Title: Danio rerio slit3, Slit homolog 3 (Drosophila)

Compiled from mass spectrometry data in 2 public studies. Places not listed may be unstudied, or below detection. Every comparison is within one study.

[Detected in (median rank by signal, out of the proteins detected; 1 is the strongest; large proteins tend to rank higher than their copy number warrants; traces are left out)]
- PAC2 cells; #370 of 6400 (1 study)
- larval trunk; #4100 of 6800 (1 study)

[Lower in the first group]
- day 14 (stationary phase) vs day 8 (exponential phase), in zebrafish PAC2 embryonic cell line cultured cells: 1.7x (n=4)
- day 28 (late stationary phase) vs day 4 (early exponential phase), in zebrafish PAC2 embryonic cell line cultured cells: 2.9x (n=3)
- day 18 (early stationary phase) vs day 7 (mid-exponential phase), in zebrafish PAC2 embryonic cell line cultured cells: 2.4x (n=3)